Adenosine 5'-phosphosulfate

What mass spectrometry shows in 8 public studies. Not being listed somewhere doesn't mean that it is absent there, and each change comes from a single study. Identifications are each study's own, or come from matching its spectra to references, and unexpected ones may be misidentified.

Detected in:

• cultured cells (Saccharomyces cerevisiae): 2 studies
• cultured cells (Escherichia coli): 1 study
• pluripotent stem cells (Homo sapiens): 1 study
• induced neurons (Homo sapiens): 1 study
• U2OS cells (Homo sapiens): 1 study
• MIA PaCa-2 cells (Homo sapiens): 1 study
• hematopoietic stem and progenitor cells (Mus musculus): 1 study
• infected red blood cells (Plasmodium falciparum with Homo sapiens): 1 study

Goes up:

• SAM1 SAM2 double-knockout Saccharomyces cerevisiae cells (CEN.PK); 2 h after SAM withdrawal vs 0 h: 3.9x (n=3)
• SAM1 SAM2 double-knockout Saccharomyces cerevisiae cells (CEN.PK); 4 h after SAM withdrawal vs 0 h: 2.7x (n=3)
• SAM1 SAM2 double-knockout Saccharomyces cerevisiae cells (CEN.PK); 15 h after SAM withdrawal vs 0 h: 5.5x (n=3)